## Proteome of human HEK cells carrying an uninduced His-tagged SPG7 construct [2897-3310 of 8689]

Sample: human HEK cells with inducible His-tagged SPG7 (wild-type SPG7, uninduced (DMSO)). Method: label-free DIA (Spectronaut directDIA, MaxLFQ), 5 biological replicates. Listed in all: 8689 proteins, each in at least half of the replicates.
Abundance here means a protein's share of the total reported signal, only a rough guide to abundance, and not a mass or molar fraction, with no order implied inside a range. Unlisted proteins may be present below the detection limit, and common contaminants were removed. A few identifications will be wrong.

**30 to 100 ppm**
symbol	description
GPATCH8	G patch domain-containing protein 8
NCDN	Neurochondrin
NFIA	Nuclear factor 1 A-type
RRAGC	Ras-related GTP-binding protein C

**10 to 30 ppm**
symbol	description
AASDHPPT	L-aminoadipate-semialdehyde dehydrogenase-phosphopantetheinyl transferase
ABCB1	ATP-dependent translocase ABCB1
ABR	Active breakpoint cluster region-related protein
ACAD11	Acyl-CoA dehydrogenase family member 11
ACADS	Short-chain specific acyl-CoA dehydrogenase, mitochondrial
ACOT9	Acyl-coenzyme A thioesterase 9, mitochondrial
ACP2	Lysosomal acid phosphatase
ACSF3	Malonate--CoA ligase ACSF3, mitochondrial
ADD2	Beta-adducin
ADGRL2	Adhesion G protein-coupled receptor L2
ADO	2-aminoethanethiol dioxygenase
AGO1	Protein argonaute-1
AIDA	Axin interactor, dorsalization-associated protein
AIFM2	Ferroptosis suppressor protein 1
AKAP9	A-kinase anchor protein 9
ALG11	GDP-Man:Man(3)GlcNAc(2)-PP-Dol alpha-1,2-mannosyltransferase
AMDHD2	N-acetylglucosamine-6-phosphate deacetylase
ANAPC2	Anaphase-promoting complex subunit 2
ANAPC4	Anaphase-promoting complex subunit 4
ANKMY2	Ankyrin repeat and MYND domain-containing protein 2
ANKRD27	Ankyrin repeat domain-containing protein 27
ANKS1A	Ankyrin repeat and SAM domain-containing protein 1A
ANLN	Anillin
AP1G2	AP-1 complex subunit gamma-like 2
AP2A2	AP-2 complex subunit alpha-2
AP2S1	AP-2 complex subunit sigma
ARHGEF16	Rho guanine nucleotide exchange factor 16
ARMC8	Armadillo repeat-containing protein 8
ARMCX3	Armadillo repeat-containing X-linked protein 3
ARMH3	Armadillo-like helical domain-containing protein 3
ASCC1	Activating signal cointegrator 1 complex subunit 1
ASH2L	Set1/Ash2 histone methyltransferase complex subunit ASH2
ASRGL1	Isoaspartyl peptidase/L-asparaginase
ATE1	Arginyl-tRNA--protein transferase 1
ATP11C	Phospholipid-transporting ATPase IG
ATP13A1	Endoplasmic reticulum transmembrane helix translocase
ATP1A3	Sodium/potassium-transporting ATPase subunit alpha-3
BAG1	BAG family molecular chaperone regulator 1
BAZ2A	Bromodomain adjacent to zinc finger domain protein 2A
BCAS2	Pre-mRNA-splicing factor SPF27
BCAS3	BCAS3 microtubule associated cell migration factor
BCOR	BCL-6 corepressor
BID	BH3-interacting domain death agonist
BIRC6	Dual E2 ubiquitin-conjugating enzyme/E3 ubiquitin-protein ligase BIRC6
BRD1	Bromodomain-containing protein 1
BTF3L4	Transcription factor BTF3 homolog 4
BUD23	18S rRNA (guanine-N(7))-methyltransferase
C17orf75	Protein Njmu-R1
C1QBP	Complement component 1 Q subcomponent-binding protein, mitochondrial
C2CD5	C2 domain-containing protein 5
CACNA2D1	Voltage-dependent calcium channel subunit alpha-2/delta-1
CC2D1B	Coiled-coil and C2 domain-containing protein 1B
CCDC47	PAT complex subunit CCDC47
CCDC71L	Coiled-coil domain-containing protein 71L
CCDC97	Coiled-coil domain-containing protein 97
CCNB1	G2/mitotic-specific cyclin-B1
CD46	Membrane cofactor protein
CDC34	Ubiquitin-conjugating enzyme E2 R1
CDC42BPA	Serine/threonine-protein kinase MRCK alpha
CDK12	Cyclin-dependent kinase 12
CDK6	Cyclin-dependent kinase 6
CENPF	Centromere protein F
CEP43	Centrosomal protein 43
CHAF1A	Chromatin assembly factor 1 subunit A
CHD3	Chromodomain-helicase-DNA-binding protein 3
CHLSN	Protein cholesin
CHUK	Inhibitor of nuclear factor kappa-B kinase subunit alpha
CHURC1	Protein Churchill
CIAO3	Cytosolic iron-sulfur assembly component 3
CLK3	Dual specificity protein kinase CLK3
CNOT6	CCR4-NOT transcription complex subunit 6
CNOT9	CCR4-NOT transcription complex subunit 9
COG2	Conserved oligomeric Golgi complex subunit 2
COG8	Conserved oligomeric Golgi complex subunit 8
COIL	Coilin
COQ7	NADPH-dependent 3-demethoxyubiquinone 3-hydroxylase, mitochondrial
CRK	Adapter molecule crk
CSTF2	Cleavage stimulation factor subunit 2
CTH	Cystathionine gamma-lyase
CTTNBP2NL	CTTNBP2 N-terminal-like protein
CTU1	Cytoplasmic tRNA 2-thiolation protein 1
DCAF1	DDB1- and CUL4-associated factor 1
DCP1A	mRNA-decapping enzyme 1A
DDA1	DET1- and DDB1-associated protein 1
DDHD2	Triacylglycerol hydrolase DDHD2
DDX10	Probable ATP-dependent RNA helicase DDX10
DECR1	2,4-dienoyl-CoA reductase [(3E)-enoyl-CoA-producing], mitochondrial
DHODH	Dihydroorotate dehydrogenase (quinone), mitochondrial
DIAPH3	Protein diaphanous homolog 3
DNAJC21	DnaJ homolog subfamily C member 21
DPH1	2-(3-amino-3-carboxypropyl)histidine synthase subunit 1
DPYSL4	Dihydropyrimidinase-related protein 4
DTL	Denticleless protein homolog
DUS2	tRNA-dihydrouridine(20) synthase [NAD(P)+]-like
EEFSEC	Selenocysteine-specific elongation factor
EIF2B2	Translation initiation factor eIF2B subunit beta
EIF4E2	Eukaryotic translation initiation factor 4E type 2
ELL	RNA polymerase II elongation factor ELL
ENPEP	Glutamyl aminopeptidase
ENTR1	Endosome-associated-trafficking regulator 1
EP400	E1A-binding protein p400
EPS15	Epidermal growth factor receptor substrate 15
ERGIC1	Endoplasmic reticulum-Golgi intermediate compartment protein 1
ERLEC1	Endoplasmic reticulum lectin 1
ESS2	Splicing factor ESS-2 homolog
EXOC1	Exocyst complex component 1
EXOSC7	Exosome complex component RRP42
FAM120B	Constitutive coactivator of peroxisome proliferator-activated receptor gamma
FAS	Tumor necrosis factor receptor superfamily member 6
FBXL18	F-box/LRR-repeat protein 18
FKRP	Ribitol 5-phosphate transferase FKRP
FLVCR1	Choline/ethanolamine transporter FLVCR1
FMR1	Fragile X messenger ribonucleoprotein 1
FNBP4	Formin-binding protein 4
FSTL1	Follistatin-related protein 1
FYCO1	FYVE and coiled-coil domain-containing protein 1
GABPA	GA-binding protein alpha chain
GATA6	Transcription factor GATA-6
GCAT	2-amino-3-ketobutyrate coenzyme A ligase, mitochondrial
GCC2	GRIP and coiled-coil domain-containing protein 2
GIT2	ARF GTPase-activating protein GIT2
GMNN	Geminin
GMPR2	GMP reductase 2
GNAQ	Guanine nucleotide-binding protein G(q) subunit alpha
GOLGA4	Golgin subfamily A member 4
GOSR2	Golgi SNAP receptor complex member 2
GPAT4	Glycerol-3-phosphate acyltransferase 4
GPR89A/GPR89B	Golgi pH regulator A
GPX8	Probable glutathione peroxidase 8
GRK6	G protein-coupled receptor kinase 6
GRPEL2	GrpE protein homolog 2, mitochondrial
GSE1	Genetic suppressor element 1
GSTK1	Glutathione S-transferase kappa 1
GTF3C4	General transcription factor 3C polypeptide 4
GTPBP8	GTP-binding protein 8
HAUS6	HAUS augmin-like complex subunit 6
HCCS	Holocytochrome c-type synthase
HEATR6	HEAT repeat-containing protein 6
HEBP2	Heme-binding protein 2
HERC2	E3 ubiquitin-protein ligase HERC2
HIBCH	3-hydroxyisobutyryl-CoA hydrolase, mitochondrial
HIKESHI	Protein Hikeshi
HLTF	Helicase-like transcription factor
HMBOX1	Homeobox-containing protein 1
HNRNPA0	Heterogeneous nuclear ribonucleoprotein A0
HOMER1	Homer protein homolog 1
HRAS	GTPase HRas
HSPA12A	Heat shock 70 kDa protein 12A
IFNGR1	Interferon gamma receptor 1
INCENP	Inner centromere protein
INTS1	Integrator complex subunit 1
INTS11	Integrator complex subunit 11
ITGA2	Integrin alpha-2
ITPR3	Inositol 1,4,5-trisphosphate-gated calcium channel ITPR3
ITPRID2	Protein ITPRID2
JADE3	Protein Jade-3
JAK1	Tyrosine-protein kinase JAK1
KAT8	Histone acetyltransferase KAT8
KATNB1	Katanin p80 WD40 repeat-containing subunit B1
KDM2A	Lysine-specific demethylase 2A
KDSR	3-ketodihydrosphingosine reductase
KIF14	Kinesin-like protein KIF14
KIF20A	Kinesin-like protein KIF20A
KLHL9	Kelch-like protein 9
KMT2A	Histone-lysine N-methyltransferase 2A
KNTC1	Kinetochore-associated protein 1
KTI12	Protein KTI12 homolog
L2HGDH	L-2-hydroxyglutarate dehydrogenase, mitochondrial
LANCL2	LanC-like protein 2
LARS2	Leucine--tRNA ligase, mitochondrial
LENG1	Leukocyte receptor cluster member 1
LIN9	Protein lin-9 homolog
LRRC8A	Volume-regulated anion channel subunit LRRC8A
LRRC8E	Volume-regulated anion channel subunit LRRC8E
LRRFIP2	Leucine-rich repeat flightless-interacting protein 2
LYSMD3	LysM and putative peptidoglycan-binding domain-containing protein 3
LZTFL1	Leucine zipper transcription factor-like protein 1
MACO1	Macoilin
MAK16	Protein MAK16 homolog
MAP3K20	Mitogen-activated protein kinase kinase kinase 20
MARCHF5	E3 ubiquitin-protein ligase MARCHF5
MB21D2	Nucleotidyltransferase MB21D2
MBLAC2	Acyl-coenzyme A thioesterase MBLAC2
MED1	Mediator of RNA polymerase II transcription subunit 1
METTL16	RNA N(6)-adenosine-methyltransferase METTL16
METTL9	Protein-L-histidine N-pros-methyltransferase
MFN1	Mitofusin-1
MFSD1	Lysosomal dipeptide transporter MFSD1
MGA	MAX gene-associated protein
MGAT1	Alpha-1,3-mannosyl-glycoprotein 2-beta-N-acetylglucosaminyltransferase
MGST1	Microsomal glutathione S-transferase 1
MICU1	Calcium uptake protein 1, mitochondrial
MIOS	GATOR2 complex protein MIOS
MIPEP	Mitochondrial intermediate peptidase
MLH1	DNA mismatch repair protein Mlh1
MMAB	Corrinoid adenosyltransferase MMAB
MORC3	MORC family CW-type zinc finger protein 3
MPHOSPH8	M-phase phosphoprotein 8
MPP7	MAGUK p55 subfamily member 7
MPRIP	Myosin phosphatase Rho-interacting protein
MRPL2	Large ribosomal subunit protein uL2m
MRPL35	Large ribosomal subunit protein bL35m
MRPL48	Large ribosomal subunit protein mL48
MRPS2	Small ribosomal subunit protein uS2m
MRPS30	Large ribosomal subunit protein mL65
MRTFA	Myocardin-related transcription factor A
MTCH1	Mitochondrial carrier homolog 1
MTIF2	Translation initiation factor IF-2, mitochondrial
MVK	Mevalonate kinase
MYO5A	Unconventional myosin-Va
NAA16	N-alpha-acetyltransferase 16, NatA auxiliary subunit
NBAS	NBAS subunit of NRZ tethering complex
NCKIPSD	NCK-interacting protein with SH3 domain
NCR3LG1	Natural cytotoxicity triggering receptor 3 ligand 1
NEFL	Neurofilament light polypeptide
NFIB	Nuclear factor 1 B-type
NFKBIB	NF-kappa-B inhibitor beta
NGDN	Neuroguidin
NIFK	MKI67 FHA domain-interacting nucleolar phosphoprotein
NISCH	Nischarin
NKTR	NK-tumor recognition protein
NME3	Nucleoside diphosphate kinase 3
NOM1	Nucleolar MIF4G domain-containing protein 1
NOTCH2	Neurogenic locus notch homolog protein 2
NRBP1	Nuclear receptor-binding protein
NSA2	Ribosome biogenesis protein NSA2 homolog
NSMCE1	Non-structural maintenance of chromosomes element 1 homolog
NSMCE4A	Non-structural maintenance of chromosomes element 4 homolog A
NT5C3A	Cytosolic 5'-nucleotidase 3A
NUDT16	U8 snoRNA-decapping enzyme
NUP62	Nuclear pore glycoprotein p62
OBSL1	Obscurin-like protein 1
OSBPL8	Oxysterol-binding protein-related protein 8
OTUD5	OTU domain-containing protein 5
P4HA2	Prolyl 4-hydroxylase subunit alpha-2
PACSIN3	Protein kinase C and casein kinase substrate in neurons protein 3
PC	Pyruvate carboxylase, mitochondrial
PCYOX1	Prenylcysteine oxidase 1
PHF23	PHD finger protein 23
PIK3C2A	Phosphatidylinositol 4-phosphate 3-kinase C2 domain-containing subunit alpha
PIN1	Peptidyl-prolyl cis-trans isomerase NIMA-interacting 1
PIP4K2C	Phosphatidylinositol 5-phosphate 4-kinase type-2 gamma
PLAA	Phospholipase A-2-activating protein
PLBD2	Putative phospholipase B-like 2
PLEKHF1	Pleckstrin homology domain-containing family F member 1
PLGRKT	Plasminogen receptor (KT)
PLK1	Serine/threonine-protein kinase PLK1
PLXNA1	Plexin-A1
PLXNB2	Plexin-B2
PMPCB	Mitochondrial-processing peptidase subunit beta
PNPO	Pyridoxine-5'-phosphate oxidase
PODXL	Podocalyxin
POLA2	DNA polymerase alpha subunit B
POLR3H	DNA-directed RNA polymerase III subunit RPC8
POLRMT	DNA-directed RNA polymerase, mitochondrial
PPHLN1	Periphilin-1
PPP1CB	Serine/threonine-protein phosphatase PP1-beta catalytic subunit
PPP1R12C	Protein phosphatase 1 regulatory subunit 12C
PPP1R8	Nuclear inhibitor of protein phosphatase 1
PPP2R1B	Serine/threonine-protein phosphatase 2A 65 kDa regulatory subunit A beta isoform
PPP2R2D	Serine/threonine-protein phosphatase 2A 55 kDa regulatory subunit B delta isoform
PPP2R5A	Serine/threonine-protein phosphatase 2A 56 kDa regulatory subunit alpha isoform
PRKAB1	5'-AMP-activated protein kinase subunit beta-1
PRKACB	cAMP-dependent protein kinase catalytic subunit beta
PRRC2B	Protein PRRC2B
PSMB1	Proteasome subunit beta type-1
PSME4	Proteasome activator complex subunit 4
PSRC1	Proline/serine-rich coiled-coil protein 1
PTBP1	Polypyrimidine tract-binding protein 1
PTBP2	Polypyrimidine tract-binding protein 2
PTBP3	Polypyrimidine tract-binding protein 3
PTPRF	Receptor-type tyrosine-protein phosphatase F
PUM2	Pumilio homolog 2
QPCTL	Glutaminyl-peptide cyclotransferase-like protein
RAB11FIP1	Rab11 family-interacting protein 1
RAB12	Ras-related protein Rab-12
RABGEF1	Rab5 GDP/GTP exchange factor
RAP1GDS1	Rap1 GTPase-GDP dissociation stimulator 1
RAVER1	Ribonucleoprotein PTB-binding 1
RB1	Retinoblastoma-associated protein
RBM7	RNA-binding protein 7
REL	Proto-oncogene c-Rel
REPS1	RalBP1-associated Eps domain-containing protein 1
RFC3	Replication factor C subunit 3
RGS10	Regulator of G-protein signaling 10
RIOX2	Ribosomal oxygenase 2
RMC1	Regulator of MON1-CCZ1 complex
RNF14	E3 ubiquitin-protein ligase RNF14
RNF2	E3 ubiquitin-protein ligase RING2
RNF31	E3 ubiquitin-protein ligase RNF31
RPIA	Ribose-5-phosphate isomerase
RPL36	Large ribosomal subunit protein eL36
RPRD2	Regulation of nuclear pre-mRNA domain-containing protein 2
RPS11	Small ribosomal subunit protein uS17
RPS5	Small ribosomal subunit protein uS7
RPS6KB1	Ribosomal protein S6 kinase beta-1
RUFY1	RUN and FYVE domain-containing protein 1
SARM1	NAD(+) hydrolase SARM1
SASS6	Spindle assembly abnormal protein 6 homolog
SATB2	DNA-binding protein SATB2
SBF1	Myotubularin-related protein 5
SCIN	Scinderin
SCPEP1	Retinoid-inducible serine carboxypeptidase
SCRN3	Secernin-3
SETD1A	Histone-lysine N-methyltransferase SETD1A
SETDB1	Histone-lysine N-methyltransferase SETDB1
SGSH	N-sulphoglucosamine sulphohydrolase
SGTB	Small glutamine-rich tetratricopeptide repeat-containing protein beta
SHCBP1	SHC SH2 domain-binding protein 1
SHKBP1	SH3KBP1-binding protein 1
SIPA1L3	Signal-induced proliferation-associated 1-like protein 3
SLC12A6	Solute carrier family 12 member 6
SLC25A12	Electrogenic aspartate/glutamate antiporter SLC25A12, mitochondrial
SLC25A16	Solute carrier family 25 member 16
SLC30A1	Proton-coupled zinc antiporter SLC30A1
SLC33A1	Acetyl-coenzyme A transporter 1
SLC38A1	Sodium-coupled neutral amino acid symporter 1
SLC5A6	Sodium-dependent multivitamin transporter
SLC7A2	Cationic amino acid transporter 2
SMARCA2	SWI/SNF-related matrix-associated actin-dependent regulator of chromatin subfamily A member 2
SMC5	Structural maintenance of chromosomes protein 5
SMC6	Structural maintenance of chromosomes protein 6
SMPD4	Sphingomyelin phosphodiesterase 4
SNCA	Alpha-synuclein
SNX18	Sorting nexin-18
SOD2	Superoxide dismutase [Mn], mitochondrial
SPAST	Spastin
SPECC1	Cytospin-B
SPOUT1	28S rRNA (uridine-N(3))-methyltransferase
SPTLC1	Serine palmitoyltransferase 1
SPTLC2	Serine palmitoyltransferase 2
SRBD1	S1 RNA-binding domain-containing protein 1
SREK1	Splicing regulatory glutamine/lysine-rich protein 1
SRFBP1	Serum response factor-binding protein 1
SRI	Sorcin
STAG2	Cohesin subunit SA-2
STEAP3	Metalloreductase STEAP3
STK4	Serine/threonine-protein kinase 4
STRN4	Striatin-4
STXBP1	Syntaxin-binding protein 1
STXBP2	Syntaxin-binding protein 2
SUFU	Suppressor of fused homolog
SURF1	Surfeit locus protein 1
SVIL	Supervillin
SVIP	Small VCP/p97-interacting protein
SYNE2	Nesprin-2
SYNGR1	Synaptogyrin-1
SYNRG	Synergin gamma
SZRD1	SUZ RNA-binding domain-containing
TAF6L	TAF6-like RNA polymerase II p300/CBP-associated factor-associated factor 65 kDa subunit 6L
TAF7	Transcription initiation factor TFIID subunit 7
TAF9B	Transcription initiation factor TFIID subunit 9B
TATDN1	Deoxyribonuclease TATDN1
TBC1D17	TBC1 domain family member 17
TCF25	Ribosome quality control complex subunit TCF25
TFB2M	Dimethyladenosine transferase 2, mitochondrial
TFCP2	Alpha-globin transcription factor CP2
TFDP1	Transcription factor Dp-1
THTPA	Thiamine-triphosphatase
TIMM21	Mitochondrial import inner membrane translocase subunit Tim21
TIMMDC1	Complex I assembly factor TIMMDC1, mitochondrial
TLK2	Serine/threonine-protein kinase tousled-like 2
TMED7	Transmembrane emp24 domain-containing protein 7
TMEM106B	Transmembrane protein 106B
TMEM245	Transmembrane protein 245
TOX4	TOX high mobility group box family member 4
TP53BP1	TP53-binding protein 1
TP53I3	Quinone oxidoreductase PIG3
TRA2B	Transformer-2 protein homolog beta
TRAPPC11	Trafficking protein particle complex subunit 11
TRIM56	E3 ubiquitin-protein ligase TRIM56
TRMT2A	tRNA (uracil-5-)-methyltransferase homolog A
TSEN2	tRNA-splicing endonuclease subunit Sen2
TSR2	Pre-rRNA-processing protein TSR2 homolog
TTC38	Tetratricopeptide repeat protein 38
TUT7	Terminal uridylyltransferase 7
UACA	Uveal autoantigen with coiled-coil domains and ankyrin repeats
UBAC1	Ubiquitin-associated domain-containing protein 1
UBE2J2	Ubiquitin-conjugating enzyme E2 J2
UBR3	E3 ubiquitin-protein ligase UBR3
UBR7	Putative E3 ubiquitin-protein ligase UBR7
UCK1	Uridine-cytidine kinase 1
ULK3	Serine/threonine-protein kinase ULK3
UROD	Uroporphyrinogen decarboxylase
USE1	Vesicle transport protein USE1
USP47	Ubiquitin carboxyl-terminal hydrolase 47
VAMP8	Vesicle-associated membrane protein 8
VCPIP1	Deubiquitinating protein VCPIP1
VPS18	Vacuolar protein sorting-associated protein 18 homolog
VPS25	Vacuolar protein-sorting-associated protein 25
VPS33A	Vacuolar protein sorting-associated protein 33A
VPS51	Vacuolar protein sorting-associated protein 51 homolog
VTI1B	Vesicle transport through interaction with t-SNAREs homolog 1B
WARS2	Tryptophan--tRNA ligase, mitochondrial
WASHC5	WASH complex subunit 5
WDR41	WD repeat-containing protein 41
WDR46	WD repeat-containing protein 46
WDR55	WD repeat-containing protein 55
XPC	DNA repair protein complementing XP-C cells
XPO6	Exportin-6
XRCC3	DNA repair protein XRCC3
YBX3	Y-box-binding protein 3
YIF1A	Protein YIF1A
ZC3H7A	Zinc finger CCCH domain-containing protein 7A
ZMAT2	Zinc finger matrin-type protein 2
ZNF24	Zinc finger protein 24
ZNF428	Zinc finger protein 428
ZNF512B	Zinc finger protein 512B
ZNG1B/ZNG1A	Zinc-regulated GTPase metalloprotein activator 1B
ZRANB2	Zinc finger Ran-binding domain-containing protein 2